**Intracellular metabolites in human BT-474 breast cancer cells treated with the FASN inhibitor TVB-3166 versus vehicle**

TVB-3166 is a selective, reversible inhibitor of fatty acid synthase (FASN), which uses acetyl-CoA and malonyl-CoA to build palmitate. BT-474 breast cancer cells received 5 µM TVB-3166 or DMSO vehicle for 24 h. Intracellular metabolites were then profiled by targeted HILIC tandem mass spectrometry in negative mode.

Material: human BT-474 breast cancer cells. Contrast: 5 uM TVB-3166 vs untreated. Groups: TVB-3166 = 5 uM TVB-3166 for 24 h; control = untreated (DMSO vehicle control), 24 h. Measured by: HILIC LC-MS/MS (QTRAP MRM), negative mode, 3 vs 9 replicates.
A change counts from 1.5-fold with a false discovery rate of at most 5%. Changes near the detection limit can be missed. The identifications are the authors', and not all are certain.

Of 53 compounds compared, 4 were higher and 7 lower in “TVB-3166” than in “control”.

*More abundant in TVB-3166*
metabolite,fold
Malonic acid,1200x
Malonyl-CoA,22x
Succinic acid,9.6x
Myristic acid,1.7x

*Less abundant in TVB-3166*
metabolite,fold
Butyryl-CoA,16x
Palmitoyl-CoA,7.7x
Myristoyl-CoA,5.6x
Palmitoleoyl-CoA,3.1x
Lauroyl-CoA,3x
Pyruvic acid,2.2x
Oxaloacetic acid,1.6x

Malonic acid, malonyl-CoA and succinic acid accumulate strongly, and the malonate fold is inflated by its very low baseline. Butyryl-, palmitoyl- and myristoyl-CoA fall several-fold, which matches loss of FASN output.